== TG 18:0_22:5_22:6 ==

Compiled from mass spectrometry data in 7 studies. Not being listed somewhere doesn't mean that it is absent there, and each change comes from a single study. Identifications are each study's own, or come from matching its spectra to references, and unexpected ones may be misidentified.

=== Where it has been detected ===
- liver (Mus musculus)	2 studies
- skeletal muscle (Danio rerio)	1 study
- whole body (Haemonchus contortus)	1 study
- retina (Mus musculus)	1 study
- heart (Mus musculus)	1 study
- bone marrow-derived macrophages (Mus musculus)	1 study

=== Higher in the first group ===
- LPS plus IFNγ vs untreated [bone marrow-derived macrophages from mice]: 2.7x (n=4)